## Os05g0116000 protein (Os05g0116000) in Oryza sativa [Q65XA1]

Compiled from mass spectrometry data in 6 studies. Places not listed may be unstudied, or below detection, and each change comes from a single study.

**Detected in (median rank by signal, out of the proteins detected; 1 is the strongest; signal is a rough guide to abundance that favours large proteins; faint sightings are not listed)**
- shoot (Oryza sativa with Rhizoctonia solani); rank 170 of 4300 (1 study)
- shoot; rank 180 of 4300 (1 study)
- seed; rank 230 of 6000 (1 study)
- seedling; rank 290 of 4200 (1 study)
- leaf; rank 410 of 7000 (4 studies, 300 to 720)
- leaf (Oryza sativa with Schizotetranychus oryzae); rank 230 of 510 (1 study)

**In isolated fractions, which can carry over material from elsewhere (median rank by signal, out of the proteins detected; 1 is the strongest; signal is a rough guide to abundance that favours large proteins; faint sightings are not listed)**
- shoot, extracellular vesicles; rank 570 of 3900 (1 study)
- shoot, extracellular vesicles (Oryza sativa with Rhizoctonia solani); rank 680 of 3300 (1 study)

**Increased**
- Schizotetranychus oryzae infestation vs control, in leaves of greenhouse-grown Oryza sativa cv. Nipponbare plants: 1.6x (n=3)

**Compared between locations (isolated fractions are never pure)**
- seed vs leaf, in Oryza sativa: 2.7x higher (n=3)